Oryctolagus cuniculus PRKAR2A (Protein kinase cAMP-dependent type II regulatory subunit alpha) [G1U522]

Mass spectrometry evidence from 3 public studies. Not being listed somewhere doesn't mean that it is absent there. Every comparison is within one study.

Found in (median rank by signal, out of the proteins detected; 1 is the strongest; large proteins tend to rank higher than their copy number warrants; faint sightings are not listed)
• heart left ventricle; rank 230 of 4300 (1 study)
• seminal plasma; rank 250 of 460 (1 study)
• liver; rank 560 of 800 (1 study)

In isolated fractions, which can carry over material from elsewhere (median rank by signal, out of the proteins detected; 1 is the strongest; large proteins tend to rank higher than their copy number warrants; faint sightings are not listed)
• sperm, membranes; rank 92 of 680 (1 study)